Title: Small ribosomal subunit protein eS1 (rps1), Neurospora crassa

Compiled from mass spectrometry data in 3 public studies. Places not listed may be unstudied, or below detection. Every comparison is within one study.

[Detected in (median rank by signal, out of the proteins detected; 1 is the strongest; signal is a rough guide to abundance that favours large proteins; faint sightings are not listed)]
• mycelium: rank 49 of 3600 (1 study)
• cultured cells: rank 60 of 3200 (2 studies, 29 to 91)
• conidia: rank 92 of 3600 (1 study)